**PP_4633, SMc04008-like domain-containing protein in Pseudomonas putida**

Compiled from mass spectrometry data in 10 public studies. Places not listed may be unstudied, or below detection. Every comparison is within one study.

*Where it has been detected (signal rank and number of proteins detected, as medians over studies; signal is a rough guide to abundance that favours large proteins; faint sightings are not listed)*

  cultured cells — rank 970 of 2100 (10 studies, middle half 890 to 1200)

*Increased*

  48 h vs 8 h in deepwell plates — Pseudomonas putida KT2440 engineered strain 2595 — 1.5× (n=3)
  CRISPRi PP_0368+PP_0751+PP_0812 vs control strain — Pseudomonas putida KT2440 CRISPRi strains engineered for isoprenol production — 1.6× (n=3)
  CRISPRi PP_0368+PP_0751+PP_0813 vs control strain — Pseudomonas putida KT2440 CRISPRi strains engineered for isoprenol production — 1.6× (n=3)
  CRISPRi PP_0368+PP_0751+PP_4189 vs control strain — Pseudomonas putida KT2440 CRISPRi strains engineered for isoprenol production — 1.6× (n=3)
  CRISPRi PP_0368+PP_0812+PP_0814 vs control strain — Pseudomonas putida KT2440 CRISPRi strains engineered for isoprenol production — 1.7× (n=3)
  CRISPRi PP_0751+PP_0814+PP_4189 vs control strain — Pseudomonas putida KT2440 CRISPRi strains engineered for isoprenol production — 1.6× (n=3)
  30 mM NaF vs no NaF in PP_3125 deletion — Pseudomonas putida KT2440 cells in early exponential growth — 2.7× (n=3)

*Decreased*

  2 g/L isoprenol vs glucose — Pseudomonas putida KT2440 wild-type cells carrying plasmid pTE518 — 1.7× (n=2)